## Protein content of normal mouse liver [1-234 of 5153]

Whole liver tissue from healthy mice was snap-frozen, homogenised in denaturing buffer and its proteins quantified by label-free data-independent acquisition mass spectrometry. These animals were the healthy controls in a study of diet-induced advanced nonalcoholic steatohepatitis (NASH).

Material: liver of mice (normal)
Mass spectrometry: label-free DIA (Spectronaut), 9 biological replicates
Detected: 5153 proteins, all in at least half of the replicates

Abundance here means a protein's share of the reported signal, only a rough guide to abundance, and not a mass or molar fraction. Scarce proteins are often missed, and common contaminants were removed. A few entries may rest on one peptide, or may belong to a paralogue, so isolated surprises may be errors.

| rank | gene | accession | name | share (%) | detected in |
| --- | --- | --- | --- | --- | --- |
| 1 | Fabp1 | P12710 | Fatty acid-binding protein, liver | 3.4 | 9/9 |
| 2 | Ca3 | P16015 | Carbonic anhydrase 3 | 1.9 | 9/9 |
| 3 | Cps1 | Q8C196 | Carbamoyl-phosphate synthase [ammonia], mitochondrial | 1.7 | 9/9 |
| 4 | Ass1 | P16460 | Argininosuccinate synthase | 1.3 | 9/9 |
| 5 | Bhmt | O35490 | Betaine--homocysteine S-methyltransferase 1 | 1.2 | 9/9 |
| 6 | Hba | P01942 | Hemoglobin subunit alpha | 1.2 | 9/9 |
| 7 | Adh1 | P00329 | Alcohol dehydrogenase 1 | 0.99 | 9/9 |
| 8 | Mgst1 | Q91VS7 | Microsomal glutathione S-transferase 1 | 0.93 | 9/9 |
| 9 | Hbb-b1 | P02088 | Hemoglobin subunit beta-1 | 0.92 | 9/9 |
| 10 | Aldob | Q91Y97 | Fructose-bisphosphate aldolase B | 0.87 | 9/9 |
| 11 | Aldh2 | P47738 | Aldehyde dehydrogenase, mitochondrial | 0.86 | 9/9 |
| 12 | Actb | P60710 | Actin, cytoplasmic 1 | 0.85 | 9/9 |
| 13 | H4c1 | P62806 | Histone H4 | 0.85 | 9/9 |
| 14 | H3-5 | P02301 | Histone H3.3C | 0.85 | 9/9 |
| 15 | Hmgcs2 | P54869 | Hydroxymethylglutaryl-CoA synthase, mitochondrial | 0.78 | 9/9 |
| 16 | H2ax | P27661 | Histone H2AX | 0.77 | 9/9 |
| 17 | Alb | P07724 | Albumin | 0.76 | 9/9 |
| 18 | Atp5f1b | P56480 | ATP synthase F(1) complex catalytic subunit beta, mitochondrial | 0.75 | 9/9 |
| 19 | Ahcy | P50247 | Adenosylhomocysteinase | 0.74 | 9/9 |
| 20 | Acaa2 | Q8BWT1 | 3-ketoacyl-CoA thiolase, mitochondrial | 0.74 | 9/9 |
| 21 | Gsta1 | P13745 | Glutathione S-transferase A1 | 0.73 | 9/9 |
| 22 | Gsta3 | P30115 | Glutathione S-transferase A3 | 0.72 | 9/9 |
| 23 | Rgn | Q64374 | Regucalcin | 0.71 | 9/9 |
| 24 | Eef1a1 | P10126 | Elongation factor 1-alpha 1 | 0.68 | 9/9 |
| 25 | Sod1 | P08228 | Superoxide dismutase [Cu-Zn] | 0.67 | 9/9 |
| 26 | Gstp2 | P46425 | Glutathione S-transferase P 2 | 0.67 | 9/9 |
| 27 | H2bc14/H2bc9/H2bc18/… | P10854 | Histone H2B type 1-M | 0.66 | 9/9 |
| 28 | Gstm7 | Q80W21 | Glutathione S-transferase Mu 7 | 0.62 | 9/9 |
| 29 | Atp5f1a | Q03265 | ATP synthase F(1) complex subunit alpha, mitochondrial | 0.62 | 9/9 |
| 30 | Gstm1 | P10649 | Glutathione S-transferase Mu 1 | 0.6 | 9/9 |
| 31 | Arg1 | Q61176 | Arginase-1 | 0.54 | 9/9 |
| 32 | Slc25a5 | P51881 | ADP/ATP translocase 2 | 0.48 | 9/9 |
| 33 | Mdh1 | P14152 | Malate dehydrogenase, cytoplasmic | 0.46 | 9/9 |
| 34 | Aldh1a7 | O35945 | Aldehyde dehydrogenase, cytosolic 1 | 0.46 | 9/9 |
| 35 | Got2 | P05202 | Aspartate aminotransferase, mitochondrial | 0.45 | 9/9 |
| 36 | Gapdh | P16858 | Glyceraldehyde-3-phosphate dehydrogenase | 0.45 | 9/9 |
| 37 | Etfb | Q9DCW4 | Electron transfer flavoprotein subunit beta | 0.44 | 9/9 |
| 38 | Prdx1 | P35700 | Peroxiredoxin-1 | 0.43 | 9/9 |
| 39 | Rps27a | P62983 | Ubiquitin-ribosomal protein eS31 fusion protein | 0.43 | 9/9 |
| 40 | Gnmt | Q9QXF8 | Glycine N-methyltransferase | 0.42 | 9/9 |
| 41 | Fah | P35505 | Fumarylacetoacetase | 0.41 | 9/9 |
| 42 | Rida | P52760 | 2-iminobutanoate/2-iminopropanoate deaminase | 0.39 | 9/9 |
| 43 | Ldha | P06151 | L-lactate dehydrogenase A chain | 0.38 | 9/9 |
| 44 | Sord | Q64442 | Sorbitol dehydrogenase | 0.38 | 9/9 |
| 45 | Otc | P11725 | Ornithine transcarbamylase, mitochondrial | 0.35 | 9/9 |
| 46 | Selenbp2 | Q63836 | Selenium-binding protein 2 | 0.34 | 9/9 |
| 47 | Mat1a | Q91X83 | S-adenosylmethionine synthase isoform type-1 | 0.34 | 9/9 |
| 48 | Aldh1l1 | Q8R0Y6 | Cytosolic 10-formyltetrahydrofolate dehydrogenase | 0.33 | 9/9 |
| 49 | Aldh1a1 | P24549 | Aldehyde dehydrogenase 1A1 | 0.32 | 9/9 |
| 50 | Glud1 | P26443 | Glutamate dehydrogenase 1, mitochondrial | 0.3 | 9/9 |
| 51 | Hspa1b | P17879 | Heat shock 70 kDa protein 1B | 0.3 | 9/9 |
| 52 | Prdx6 | O08709 | Peroxiredoxin-6 | 0.3 | 9/9 |
| 53 | Gpx1 | P11352 | Glutathione peroxidase 1 | 0.3 | 9/9 |
| 54 | Scp2 | P32020 | Sterol carrier protein 2 | 0.29 | 9/9 |
| 55 | Gstp1 | P19157 | Glutathione S-transferase P 1 | 0.29 | 9/9 |
| 56 | Fbp1 | Q9QXD6 | Fructose-1,6-bisphosphatase 1 | 0.28 | 9/9 |
| 57 | Akr1c6 | P70694 | Estradiol 17 beta-dehydrogenase 5 | 0.28 | 9/9 |
| 58 | Cse1l | Q9ERK4 | Exportin-2 | 0.28 | 9/9 |
| 59 | Uox | P25688 | Uricase | 0.28 | 9/9 |
| 60 | Flnc | Q8VHX6 | Filamin-C | 0.26 | 9/9 |
| 61 | Cat | P24270 | Catalase | 0.25 | 9/9 |
| 62 | Hpd | P49429 | 4-hydroxyphenylpyruvate dioxygenase | 0.25 | 9/9 |
| 63 | Idh1 | O88844 | Isocitrate dehydrogenase [NADP] cytoplasmic | 0.25 | 9/9 |
| 64 | Krt8 | P11679 | Keratin, type II cytoskeletal 8 | 0.24 | 9/9 |
| 65 | H1-3 | P43277 | Histone H1.3 | 0.23 | 9/9 |
| 66 | Ppia | P17742 | Peptidyl-prolyl cis-trans isomerase A | 0.23 | 9/9 |
| 67 | Mup18/Mup6/Mup11 | A2BIM8 | Major urinary protein 18 | 0.23 | 9/9 |
| 68 | Pc | Q05920 | Pyruvate carboxylase, mitochondrial | 0.22 | 9/9 |
| 69 | Ddt | O35215 | D-dopachrome decarboxylase | 0.22 | 9/9 |
| 70 | Eno1 | P17182 | Alpha-enolase | 0.22 | 9/9 |
| 71 | Mdh2 | P08249 | Malate dehydrogenase, mitochondrial | 0.22 | 9/9 |
| 72 | P4hb | P09103 | Protein disulfide-isomerase | 0.22 | 9/9 |
| 73 | Ces3b | Q8VCU1 | Carboxylesterase 3B | 0.22 | 9/9 |
| 74 | Krt18 | P05784 | Keratin, type I cytoskeletal 18 | 0.21 | 9/9 |
| 75 | Hspa8 | P63017 | Heat shock cognate 71 kDa protein | 0.21 | 9/9 |
| 76 | Haao | Q78JT3 | 3-hydroxyanthranilate 3,4-dioxygenase | 0.21 | 9/9 |
| 77 | Glul | P15105 | Glutamine synthetase | 0.21 | 9/9 |
| 78 | Ugt1a9 | Q62452 | UDP-glucuronosyltransferase 1A9 | 0.21 | 9/9 |
| 79 | Akr1c18 | Q8K023 | Aldo-keto reductase family 1 member C18 | 0.21 | 9/9 |
| 80 | Cyb5a | P56395 | Cytochrome b5 | 0.21 | 9/9 |
| 81 | Aldoa | P05064 | Fructose-bisphosphate aldolase A | 0.2 | 9/9 |
| 82 | Mtco2 | P00405 | Cytochrome c oxidase subunit 2 | 0.2 | 9/9 |
| 83 | Glo1 | Q9CPU0 | Lactoylglutathione lyase | 0.2 | 9/9 |
| 84 | Rdh7 | O88451 | Retinol dehydrogenase 7 | 0.19 | 9/9 |
| 85 | Esd | Q9R0P3 | S-formylglutathione hydrolase | 0.19 | 9/9 |
| 86 | Ces1c | P23953 | Carboxylesterase 1C | 0.19 | 9/9 |
| 87 | Acox1 | Q9R0H0 | Peroxisomal acyl-coenzyme A oxidase 1 | 0.19 | 9/9 |
| 88 | Aldh7a1 | Q9DBF1 | Alpha-aminoadipic semialdehyde dehydrogenase | 0.19 | 9/9 |
| 89 | Pkp4 | Q68FH0 | Plakophilin-4 | 0.19 | 9/9 |
| 90 | Aldh4a1 | Q8CHT0 | Delta-1-pyrroline-5-carboxylate dehydrogenase, mitochondrial | 0.19 | 9/9 |
| 91 | Cyp2e1 | Q05421 | Cytochrome P450 2E1 | 0.19 | 9/9 |
| 92 | Hsp90ab1 | P11499 | Heat shock protein HSP 90-beta | 0.19 | 9/9 |
| 93 | Hspd1 | P63038 | 60 kDa heat shock protein, mitochondrial | 0.19 | 9/9 |
| 94 | Sardh | Q99LB7 | Sarcosine dehydrogenase, mitochondrial | 0.18 | 9/9 |
| 95 | Tst | P52196 | Thiosulfate sulfurtransferase | 0.18 | 9/9 |
| 96 | Acsl1 | P41216 | Long-chain-fatty-acid--CoA ligase 1 | 0.18 | 9/9 |
| 97 | Ugt2b17 | P17717 | UDP-glucuronosyltransferase 2B17 | 0.18 | 9/9 |
| 98 | H1-4 | P43274 | Histone H1.4 | 0.18 | 9/9 |
| 99 | Inmt | P40936 | Indolethylamine N-methyltransferase | 0.18 | 9/9 |
| 100 | Cth | Q8VCN5 | Cystathionine gamma-lyase | 0.18 | 9/9 |
| 101 | Atp5pd | Q9DCX2 | ATP synthase peripheral stalk subunit d, mitochondrial | 0.18 | 9/9 |
| 102 | Acaa1a | Q921H8 | 3-ketoacyl-CoA thiolase A, peroxisomal | 0.18 | 9/9 |
| 103 | Tpi1 | P17751 | Triosephosphate isomerase | 0.18 | 9/9 |
| 104 | Gstz1 | Q9WVL0 | Maleylacetoacetate isomerase | 0.17 | 9/9 |
| 105 | Aldh6a1 | Q9EQ20 | Methylmalonate-semialdehyde/malonate-semialdehyde dehydrogenase [acylating], mitochondrial | 0.17 | 9/9 |
| 106 | Pgrmc1 | O55022 | Membrane-associated progesterone receptor component 1 | 0.17 | 9/9 |
| 107 | Nme2 | Q01768 | Nucleoside diphosphate kinase B | 0.17 | 9/9 |
| 108 | Pdia3 | P27773 | Protein disulfide-isomerase A3 | 0.17 | 9/9 |
| 109 | Cox4i1 | P19783 | Cytochrome c oxidase subunit 4 isoform 1, mitochondrial | 0.16 | 9/9 |
| 110 | Ephx2 | P34914 | Bifunctional epoxide hydrolase 2 | 0.16 | 9/9 |
| 111 | Ces1d | Q8VCT4 | Carboxylesterase 1D | 0.16 | 9/9 |
| 112 | Cyp2d10 | P24456 | Cytochrome P450 2D10 | 0.16 | 9/9 |
| 113 | Etfa | Q99LC5 | Electron transfer flavoprotein subunit alpha, mitochondrial | 0.16 | 9/9 |
| 114 | Usp7 | Q6A4J8 | Ubiquitin carboxyl-terminal hydrolase 7 | 0.16 | 9/9 |
| 115 | Asl | Q91YI0 | Argininosuccinate lyase | 0.15 | 9/9 |
| 116 | Oat | P29758 | Ornithine aminotransferase, mitochondrial | 0.15 | 9/9 |
| 117 | Uroc1 | Q8VC12 | Urocanate hydratase | 0.15 | 9/9 |
| 118 | Hspa5 | P20029 | Endoplasmic reticulum chaperone BiP | 0.15 | 9/9 |
| 119 | Uqcrc1 | Q9CZ13 | Cytochrome b-c1 complex subunit 1, mitochondrial | 0.15 | 9/9 |
| 120 | Acat2 | Q8CAY6 | Acetyl-CoA acetyltransferase, cytosolic | 0.15 | 9/9 |
| 121 | Pygm | Q9WUB3 | Glycogen phosphorylase, muscle form | 0.15 | 9/9 |
| 122 | Adh5 | P28474 | Alcohol dehydrogenase class-3 | 0.15 | 9/9 |
| 123 | Hspa9 | P38647 | Stress-70 protein, mitochondrial | 0.15 | 9/9 |
| 124 | Gstm3 | P19639 | Glutathione S-transferase Mu 3 | 0.15 | 9/9 |
| 125 | Cyp2f2 | P33267 | Cytochrome P450 2F2 | 0.15 | 9/9 |
| 126 | Acsf2 | Q8VCW8 | Medium-chain acyl-CoA ligase ACSF2, mitochondrial | 0.14 | 9/9 |
| 127 | Tkfc | Q8VC30 | Triokinase/FMN cyclase | 0.14 | 9/9 |
| 128 | Atp5pb | Q9CQQ7 | ATP synthase peripheral stalk subunit b, mitochondrial | 0.14 | 9/9 |
| 129 | Sdha | Q8K2B3 | Succinate dehydrogenase [ubiquinone] flavoprotein subunit, mitochondrial | 0.14 | 9/9 |
| 130 | Eef2 | P58252 | Elongation factor 2 | 0.14 | 9/9 |
| 131 | Hadh | Q61425 | Hydroxyacyl-coenzyme A dehydrogenase, mitochondrial | 0.14 | 9/9 |
| 132 | Akr1a1 | Q9JII6 | Aldo-keto reductase family 1 member A1 | 0.14 | 9/9 |
| 133 | Slc22a4 | Q9Z306 | Solute carrier family 22 member 4 | 0.14 | 9/9 |
| 134 | Apoa1 | Q00623 | Apolipoprotein A-I | 0.14 | 9/9 |
| 135 | Ptk2 | P34152 | Focal adhesion kinase 1 | 0.14 | 9/9 |
| 136 | Adk | P55264 | Adenosine kinase | 0.14 | 9/9 |
| 137 | Grhpr | Q91Z53 | Glyoxylate reductase/hydroxypyruvate reductase | 0.14 | 9/9 |
| 138 | Atp5mf | P56135 | ATP synthase F(0) complex subunit f, mitochondrial | 0.13 | 9/9 |
| 139 | Pgk1 | P09411 | Phosphoglycerate kinase 1 | 0.13 | 9/9 |
| 140 | Akr1d1 | Q8VCX1 | Aldo-keto reductase family 1 member D1 | 0.13 | 9/9 |
| 141 | Gpd1 | P13707 | Glycerol-3-phosphate dehydrogenase [NAD(+)], cytoplasmic | 0.13 | 9/9 |
| 142 | Bdh1 | Q80XN0 | D-beta-hydroxybutyrate dehydrogenase, mitochondrial | 0.13 | 9/9 |
| 143 | Pah | P16331 | Phenylalanine-4-hydroxylase | 0.13 | 9/9 |
| 144 | Slc25a3 | Q8VEM8 | Solute carrier family 25 member 3 | 0.13 | 9/9 |
| 145 | Atp5po | Q9DB20 | ATP synthase peripheral stalk subunit OSCP, mitochondrial | 0.13 | 9/9 |
| 146 | Cyp2c29 | Q64458 | Cytochrome P450 2C29 | 0.13 | 9/9 |
| 147 | Abhd14b | Q8VCR7 | Putative protein-lysine deacylase ABHD14B | 0.12 | 9/9 |
| 148 | Atp5f1c | Q91VR2 | ATP synthase F(1) complex subunit gamma, mitochondrial | 0.12 | 9/9 |
| 149 | Rps14 | P62264 | Small ribosomal subunit protein uS11 | 0.12 | 9/9 |
| 150 | Acadm | P45952 | Medium-chain specific acyl-CoA dehydrogenase, mitochondrial | 0.12 | 9/9 |
| 151 | Tent4b | Q68ED3 | Terminal nucleotidyltransferase 4B | 0.12 | 9/9 |
| 152 | Csad | Q9DBE0 | Cysteine sulfinic acid decarboxylase | 0.12 | 9/9 |
| 153 | Ugt1a1 | Q63886 | UDP-glucuronosyltransferase 1A1 | 0.12 | 9/9 |
| 154 | Hsd17b4 | P51660 | Peroxisomal multifunctional enzyme type 2 | 0.12 | 9/9 |
| 155 | Acat1 | Q8QZT1 | Acetyl-CoA acetyltransferase, mitochondrial | 0.12 | 9/9 |
| 156 | Hadhb | Q99JY0 | Trifunctional enzyme subunit beta, mitochondrial | 0.12 | 9/9 |
| 157 | Rps4x | P62702 | Small ribosomal subunit protein eS4 | 0.12 | 9/9 |
| 158 | Tkt | P40142 | Transketolase | 0.12 | 9/9 |
| 159 | Slc25a13 | Q9QXX4 | Electrogenic aspartate/glutamate antiporter SLC25A13, mitochondrial | 0.12 | 9/9 |
| 160 | Pck1 | Q9Z2V4 | Phosphoenolpyruvate carboxykinase, cytosolic [GTP] | 0.12 | 9/9 |
| 161 | Ttn | A2ASS6 | Titin | 0.11 | 9/9 |
| 162 | Rps9 | Q6ZWN5 | Small ribosomal subunit protein uS4 | 0.11 | 9/9 |
| 163 | Fmo5 | P97872 | Flavin-containing monooxygenase 5 | 0.11 | 9/9 |
| 164 | Rpl18 | P35980 | Large ribosomal subunit protein eL18 | 0.11 | 9/9 |
| 165 | Mtarc2 | Q922Q1 | Mitochondrial amidoxime reducing component 2 | 0.11 | 9/9 |
| 166 | Calm1/Calm2/Calm3 | P0DP26 | Calmodulin-1 | 0.11 | 9/9 |
| 167 | Dmgdh | Q9DBT9 | Dimethylglycine dehydrogenase, mitochondrial | 0.11 | 9/9 |
| 168 | Cyp3a11 | Q64459 | Cytochrome P450 3A11 | 0.11 | 9/9 |
| 169 | Decr1 | Q9CQ62 | 2,4-dienoyl-CoA reductase [(3E)-enoyl-CoA-producing], mitochondrial | 0.11 | 9/9 |
| 170 | Me1 | P06801 | NADP-dependent malic enzyme | 0.11 | 9/9 |
| 171 | Sdhb | Q9CQA3 | Succinate dehydrogenase [ubiquinone] iron-sulfur subunit, mitochondrial | 0.11 | 9/9 |
| 172 | Pbld2 | Q9CXN7 | Phenazine biosynthesis-like domain-containing protein 2 | 0.11 | 9/9 |
| 173 | Hnrnpa2b1 | O88569 | Heterogeneous nuclear ribonucleoproteins A2/B1 | 0.11 | 9/9 |
| 174 | Got1 | P05201 | Aspartate aminotransferase, cytoplasmic | 0.11 | 9/9 |
| 175 | Ces3a | Q63880 | Carboxylesterase 3A | 0.11 | 9/9 |
| 176 | Cyb5r3 | Q9DCN2 | NADH-cytochrome b5 reductase 3 | 0.11 | 9/9 |
| 177 | Pcbd1 | P61458 | Pterin-4-alpha-carbinolamine dehydratase | 0.11 | 9/9 |
| 178 | Rps13 | P62301 | Small ribosomal subunit protein uS15 | 0.11 | 9/9 |
| 179 | Hsd11b1 | P50172 | 11-beta-hydroxysteroid dehydrogenase 1 | 0.11 | 9/9 |
| 180 | Apoe | P08226 | Apolipoprotein E | 0.1 | 9/9 |
| 181 | H1-1 | P43275 | Histone H1.1 | 0.1 | 9/9 |
| 182 | Aco2 | Q99KI0 | Aconitate hydratase, mitochondrial | 0.1 | 9/9 |
| 183 | Tubb4b | P68372 | Tubulin beta-4B chain | 0.1 | 9/9 |
| 184 | Uqcrc2 | Q9DB77 | Cytochrome b-c1 complex subunit 2, mitochondrial | 0.1 | 9/9 |
| 185 | Eif4a1 | P60843 | Eukaryotic initiation factor 4A-I | 0.1 | 9/9 |
| 186 | Rps18 | P62270 | Small ribosomal subunit protein uS13 | 0.1 | 9/9 |
| 187 | Prdx5 | P99029 | Peroxiredoxin-5, mitochondrial | 0.1 | 9/9 |
| 188 | Rpsa | P14206 | Small ribosomal subunit protein uS2 | 0.1 | 9/9 |
| 189 | Rpl27 | P61358 | Large ribosomal subunit protein eL27 | 0.1 | 9/9 |
| 190 | Rpl27a | P14115 | Large ribosomal subunit protein uL15 | 0.1 | 9/9 |
| 191 | Acadl | P51174 | Long-chain specific acyl-CoA dehydrogenase, mitochondrial | 0.1 | 9/9 |
| 192 | Hspe1 | Q64433 | 10 kDa heat shock protein, mitochondrial | 0.1 | 9/9 |
| 193 | Nup85 | Q8R480 | Nuclear pore complex protein Nup85 | 0.099 | 9/9 |
| 194 | Echs1 | Q8BH95 | Enoyl-CoA hydratase, mitochondrial | 0.099 | 9/9 |
| 195 | Ywhab | Q9CQV8 | 14-3-3 protein beta/alpha | 0.097 | 9/9 |
| 196 | Tmt1b | Q9DD20 | Thiol S-methyltransferase TMT1B | 0.097 | 9/9 |
| 197 | Rps25 | P62852 | Small ribosomal subunit protein eS25 | 0.096 | 9/9 |
| 198 | Calr | P14211 | Calreticulin | 0.096 | 9/9 |
| 199 | Rps3 | P62908 | Small ribosomal subunit protein uS3 | 0.095 | 9/9 |
| 200 | Hsp90b1 | P08113 | Endoplasmin | 0.095 | 9/9 |
| 201 | Ehhadh | Q9DBM2 | Peroxisomal bifunctional enzyme | 0.095 | 9/9 |
| 202 | Suclg1 | Q9WUM5 | Succinate--CoA ligase [ADP/GDP-forming] subunit alpha, mitochondrial | 0.094 | 9/9 |
| 203 | Rpl7 | P14148 | Large ribosomal subunit protein uL30 | 0.094 | 9/9 |
| 204 | Selenbp1 | P17563 | Methanethiol oxidase | 0.094 | 9/9 |
| 205 | Tuba1a | P68369 | Tubulin alpha-1A chain | 0.093 | 9/9 |
| 206 | Pklr | P53657 | Pyruvate kinase PKLR | 0.093 | 9/9 |
| 207 | Hadha | Q8BMS1 | Trifunctional enzyme subunit alpha, mitochondrial | 0.093 | 9/9 |
| 208 | Ndrg2 | Q9QYG0 | Protein NDRG2 | 0.093 | 9/9 |
| 209 | Acsm1 | Q91VA0 | Acyl-coenzyme A synthetase ACSM1, mitochondrial | 0.092 | 9/9 |
| 210 | Etfdh | Q921G7 | Electron transfer flavoprotein-ubiquinone oxidoreductase, mitochondrial | 0.092 | 9/9 |
| 211 | Kiaa1671 | Q8BRV5 | Uncharacterized protein KIAA1671 | 0.091 | 9/9 |
| 212 | Atp5f1d | Q9D3D9 | ATP synthase F(1) complex subunit delta, mitochondrial | 0.091 | 9/9 |
| 213 | Cyp2d9 | P11714 | Cytochrome P450 2D9 | 0.091 | 9/9 |
| 214 | Rpl15 | Q9CZM2 | Large ribosomal subunit protein eL15 | 0.091 | 9/9 |
| 215 | Cox5a | P12787 | Cytochrome c oxidase subunit 5A, mitochondrial | 0.09 | 9/9 |
| 216 | Cyp27a1 | Q9DBG1 | Sterol 26-hydroxylase, mitochondrial | 0.09 | 9/9 |
| 217 | Rps6 | P62754 | Small ribosomal subunit protein eS6 | 0.089 | 9/9 |
| 218 | Ces2e | Q8BK48 | Pyrethroid hydrolase Ces2e | 0.089 | 9/9 |
| 219 | Hgd | O09173 | Homogentisate 1,2-dioxygenase | 0.089 | 9/9 |
| 220 | Sec14l2 | Q99J08 | SEC14-like protein 2 | 0.088 | 9/9 |
| 221 | Ces1f | Q91WU0 | Carboxylesterase 1F | 0.088 | 9/9 |
| 222 | Mcm2 | P97310 | DNA replication licensing factor MCM2 | 0.087 | 8/9 |
| 223 | Lap3 | Q9CPY7 | Cytosol aminopeptidase | 0.087 | 9/9 |
| 224 | Cyp2c54 | Q6XVG2 | Cytochrome P450 2C54 | 0.087 | 9/9 |
| 225 | Rack1 | P68040 | Small ribosomal subunit protein RACK1 | 0.087 | 9/9 |
| 226 | Rpl13 | P47963 | Large ribosomal subunit protein eL13 | 0.087 | 9/9 |
| 227 | Glyat | Q91XE0 | Glycine N-acyltransferase | 0.087 | 9/9 |
| 228 | Rps2 | P25444 | Small ribosomal subunit protein uS5 | 0.086 | 9/9 |
| 229 | Rps16 | P14131 | Small ribosomal subunit protein uS9 | 0.086 | 9/9 |
| 230 | Hsd17b13 | Q8VCR2 | 17-beta-hydroxysteroid dehydrogenase 13 | 0.086 | 9/9 |
| 231 | Dus3l | Q91XI1 | tRNA-dihydrouridine(47) synthase [NAD(P)(+)]-like | 0.086 | 9/9 |
| 232 | Park7 | Q99LX0 | Parkinson disease protein 7 homolog | 0.084 | 9/9 |
| 233 | Fh | P97807 | Fumarate hydratase, mitochondrial | 0.084 | 9/9 |
| 234 | Cyp4a14 | O35728 | Cytochrome P450 4A14 | 0.084 | 9/9 |

Hepatocyte proteins dominate the list: liver fatty acid-binding protein, carbonic anhydrase 3 and the urea-cycle enzymes CPS1, ASS1, OTC and arginase-1, together with methionine-cycle enzymes such as BHMT, AHCY, GNMT and MAT1A. Haemoglobin chains rank high because the tissue holds blood. Core histones also score highly.